**TFEB – Transcription factor EB, Homo sapiens**

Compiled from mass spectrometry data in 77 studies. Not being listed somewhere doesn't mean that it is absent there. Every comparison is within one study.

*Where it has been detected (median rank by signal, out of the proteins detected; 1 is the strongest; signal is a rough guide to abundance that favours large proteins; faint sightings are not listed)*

• HMy2.C1R cells  no. 2300 of 7700 (1 study)
• skeletal muscle fibers  no. 1500 of 3200 (1 study)
• THP-1 macrophages  no. 2300 of 5100 (2 studies, 1900 to 2600)
• BeWo b30 cells  no. 2000 of 4000 (1 study)
• SEM cells  no. 3000 of 8100 (1 study)
• OCI cells  no. 1800 of 2900 (1 study)
• blood neutrophils  no. 2100 of 3700 (2 studies, 1800 to 2400)
• RC-K8 cells  no. 3100 of 7800 (1 study)
• JeKo-1 cells  no. 2800 of 5500 (1 study)
• THP-1 cells  no. 3000 of 6200 (3 studies, 2900 to 3800)
• neutrophils  no. 2200 of 3200 (1 study)
• Ramos cells  no. 3300 of 6700 (2 studies, 2500 to 4200)
• monocytes  no. 2500 of 3900 (1 study)
• colon organoids  no. 3500 of 6800 (1 study)
• MDA-MB-231 cells  no. 4000 of 8200 (2 studies, 2600 to 5500)
• iPSC-derived macrophages  no. 4400 of 9100 (1 study)
• peripheral blood mononuclear cells  no. 3800 of 6100 (4 studies, 2000 to 4300)
• cardiac organoids  no. 3900 of 6600 (1 study)
• U937 cells  no. 3400 of 4900 (3 studies, 2100 to 4400)
• esophagus  no. 3800 of 6000 (1 study)
• iPSC-derived microglia  no. 4000 of 6700 (2 studies, 3600 to 4400)
• iPSC-derived retinal pigment epithelium  no. 4500 of 7600 (1 study)
• pancreatic islets  no. 4400 of 6900 (1 study)
• AML cells  no. 4100 of 6000 (1 study)
• NALM-6 cells  no. 4900 of 8100 (1 study)
• Merkel cell carcinoma xenograft tumor (Homo sapiens with Mus musculus)  no. 5600 of 11000 (1 study)
• ovarian tumor  no. 5200 of 8900 (1 study)
• OPM-2 cells  no. 5000 of 8100 (1 study)
• U1 cells (Homo sapiens with Human immunodeficiency virus 1)  no. 4500 of 6400 (1 study)
• SaOS-2 cells  no. 4800 of 7000 (1 study)
• OCI-Ly1 cells  no. 5200 of 7900 (1 study)
• K562 cells  no. 5300 of 7900 (2 studies, 5000 to 5700)
• HepG2 cells  no. 5400 of 7800 (1 study)
• HaCaT cells  no. 6000 of 9000 (2 studies, 5300 to 6600)
• HT-29 cells  no. 6300 of 9400 (2 studies, 6000 to 6500)
• MDA-MB-468 cells  no. 7000 of 11000 (1 study)
• colorectal tumor  no. 6800 of 10000 (1 study)
• prostate cancer cells  no. 6700 of 9600 (1 study)

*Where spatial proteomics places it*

• cytosol, including cytoskeleton  HCC827 cells, NCI-H322 cells
• nucleus  NCI-H1975 cells
• mitochondrion (UniProt gives nucleus and cytoplasm)  NCI-H2009 cells
• cytosol  SGBS preadipocytes

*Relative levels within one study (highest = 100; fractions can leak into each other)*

• haematopoietic and lymphoid cancer cell lines 100, biliary tract cancer cell lines 49, large intestine cancer cell lines 45, breast cancer cell lines 39, down to pleura cancer cell lines 5
• HCC70 cells 100, HCC1937 cells 68, SK-BR-3 cells 66, LCC2 cells 65, down to HCC1954 cells 31
• MDA-MB-157 cells 100, BT-20 cells 77, SUM149PT cells 65, HCC1143 cells 63, down to CAL-51 cells 29
• COG-LL-356h cells 100, CCRF-SB cells 83, Kasumi-2 cells 76, P30-OHKUBO cells 63, down to MOLT-14 cells 8

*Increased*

• human DLD-1 colorectal cancer cells | WEHI-092 (10 µM, 6 h) vs DMSO | quantified only in WEHI-092 6 h (n=5)
• human DLD-1 colorectal adenocarcinoma cells | WEHI-092 (6 h) vs DMSO | quantified only in WEHI-092 6 h (n=5)
• embryoid bodies differentiated from human HS980 embryonic stem cells vs human HS980 embryonic stem cells | embryoid body differentiation vs undifferentiated stem cells | 1.4× (n=3)
• human GSC456 glioblastoma stem cells | YRDC knockdown vs control knockdown, both in high threonine medium | 1.5× (n=4)
• human HMC3 microglial cells | Torin2 (24 h) vs DMSO | 2.6× (n=3)
• immortalized human KM155C25 skeletal muscle satellite cells | differentiation day 3 (72 h) vs proliferating myoblasts (day -1) | 1.8× (n=3)
• immortalized human KM155C25 skeletal muscle satellite cells | differentiation day 4 (96 h) vs proliferating myoblasts (day -1) | 2.4× (n=3)
• human MDA-MB-231 triple-negative breast cancer cells | cisplatin-resistant vs cisplatin-sensitive | 2.3× (n=3)
• human PANC-1 pancreatic cancer cells | RMC-7977 (168 h) vs DMSO | 2× (n=3)
• human RPE1 cells arrested in G1 with palbociclib | palbociclib alone (enlarged) vs palbociclib plus Torin1 for 6 days | 1.5× (n=3)
• human VCaP prostate cancer cells after 2 days in hormone-deprived medium | 1 nM R1881 for 28 h vs DMSO | 1.7× (n=3)

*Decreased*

• primary B cells isolated from human peripheral blood and cultured | EBV infection (7 days) vs uninfected | 1.4× (n=3)
• primary B cells isolated from human peripheral blood and cultured | EBV infection (14 days) vs uninfected | 1.5× (n=3)
• primary B cells isolated from human peripheral blood and cultured | EBV infection (28 days) vs uninfected | 1.4× (n=3)
• patient-derived GNS166 glioma stem cells cultured as adherent neural stem cell cultures | 5 µM FRB44 vs untreated | 4.8× (n=4)
• patient-derived GNS166 glioma stem cells cultured as adherent neural stem cell cultures | 5 µM FRB56 vs untreated | 2.6× (n=4)
• immortalized human KM155C25 skeletal muscle satellite cells | differentiation day 1 (24 h) vs proliferating myoblasts (day -1) | 1.5× (n=3)
• human LNCaP cells | compound T (48 h) vs DMSO | 3.2× (n=3)
• human MM.1S multiple myeloma cells | E14 (1 µM, 18 h) vs DMSO | 2.2× (n=4)
• human NB1 neuroblastoma cells | ALKAL2 with lorlatinib vs ALKAL2 alone, 24 h | 1.5× (n=2)
• human NCI-H1944 lung adenocarcinoma cells | IFN-γ (24 h) vs no IFN-γ, both with PTP4A1 siRNA | 1.4× (n=3)
• human NCI-H1944 lung adenocarcinoma cells | IFN-γ (48 h) vs no IFN-γ, both with PTP4A1 siRNA | 1.6× (n=3)
• human NCI-H660 cells | compound T (48 h) vs DMSO | 2.8× (n=3)
• in vitro differentiated human SGBS adipocytes | 10 µM TBBPA vs DMSO (8 days) | 2.6× (n=4)
• PMA-differentiated human THP-1 macrophages | MVA infection (12 h) vs mock-infected (12 h) | 1.3× (n=2)
• PMA-differentiated human THP-1 macrophages | MVA infection with cytosine arabinoside (12 h) vs mock-infected (12 h) | 1.4× (n=2)

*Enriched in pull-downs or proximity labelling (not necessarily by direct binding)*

• anti-EZH1 pull-downs from human fibroblasts vs anti-IgG pull-downs from human fibroblasts | EZH1 pull-down vs IgG control, cycling cells | quantified only in Cycling EZH1 (n=3)
• anti-EZH1 pull-downs from human fibroblasts vs anti-IgG pull-downs from human fibroblasts | EZH1 pull-down vs IgG control, quiescent cells | quantified only in Quiescent EZH1 (n=3)
• streptavidin pull-downs of biotinylated proteins from human HEK293T cells expressing miniTurbo fusions | MAFG miniTurbo pull-down (DMSO) vs NLS-miniTurbo control | quantified only in MAFG DMSO (n=2)
• nucleic acid affinity pull-downs from lysates of human THP-1 cells | double-stranded ISD vs single-stranded ISD DNA | 61× (n=3)

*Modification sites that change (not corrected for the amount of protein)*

• S109 phosphorylation (P19484): human BL-2 Burkitt lymphoma cells | 30 min anti-IgM stimulation vs unstimulated, both with DMSO solvent | 1.3× lower (n=2)
• S109 and/or S114 phosphorylation (P19484): human ML-1 cells | 10% serum (10 min) vs untreated | 2.6× lower (n=4)
• S109 and/or S114 phosphorylation (P19484): human SU-DHL-4 cells | additional 10% serum (10 min) vs untreated | 2.8× higher (n=4)
• S109 and/or S114 and/or S122 phosphorylation (P19484): differentiated human SGBS adipocytes at day 12 | 2 µM rosiglitazone vs solvent control | 4.1× lower (n=4)
• S114 phosphorylation (P19484): human BL-2 Burkitt lymphoma cells | 30 min anti-IgM stimulation vs unstimulated, both with DMSO solvent | 1.4× lower (n=2)
• S134 phosphorylation (P19484): human ML-1 cells | 10% serum (10 min) vs untreated | 2.2× lower (n=4)
• S138 phosphorylation (P19484): human HaCaT cells | 10% serum (10 min) vs untreated | 12× lower (n=4)
• S142 phosphorylation (P19484): human A549 cells | HBSS starvation (1 h) vs fed DMEM | 2.5× higher (n=6)
• S142 phosphorylation (P19484): human HaCaT cells | 10% serum (10 min) vs untreated | 12× lower (n=4)
• S151 phosphorylation (P19484): human HaCaT cells | 10% serum (10 min) vs untreated | 8× higher (n=4)
• S332 phosphorylation (P19484): human A549 cells | HBSS starvation (1 h) vs fed DMEM | 1.8× lower (n=6)
• S332 phosphorylation (P19484): human BL-2 Burkitt lymphoma cells | 30 min anti-IgM stimulation vs unstimulated, both with DMSO solvent | 4× lower (n=2)
• S423 phosphorylation (P19484): differentiated human SGBS adipocytes at day 12 vs human SGBS preadipocytes | differentiated adipocytes (solvent) vs preadipocytes | 50× lower (n=4)
• S423 phosphorylation (P19484): human SU-DHL-4 cells | additional 10% serum (10 min) vs untreated | 2.9× higher (n=4)
• S455 phosphorylation (P19484): differentiated human SGBS adipocytes at day 12 | 2 µM rosiglitazone vs solvent control | 2.2× higher (n=4)
• S467 phosphorylation (P19484): human cardiac myocytes (HCM) in culture | 10% serum (10 min) vs untreated | 2.1× higher (n=4)
• S467 phosphorylation (P19484): human HaCaT cells | 10% serum (10 min) vs untreated | 2.1× higher (n=4)
• S467 phosphorylation (P19484): human ML-1 cells | 10% serum (10 min) vs untreated | 2.3× higher (n=4)
• S469 phosphorylation (P19484): human RPE-1 retinal pigment epithelial cells | kinase-dead DYRK1A(K188R)-SFB vs wild-type DYRK1A-SFB overexpression | quantified only in DYRK1A K188R overexpression (n=4)
• S61 phosphorylation (P19484): human SU-DHL-4 cells | additional 10% serum (10 min) vs untreated | 1.7× higher (n=4)
• S74 phosphorylation (P19484): human ML-1 cells | 10% serum (10 min) vs untreated | 2.3× higher (n=4)
• T330 phosphorylation (P19484): differentiated human SGBS adipocytes at day 12 vs human SGBS preadipocytes | differentiated adipocytes (solvent) vs preadipocytes | 3.4× lower (n=4)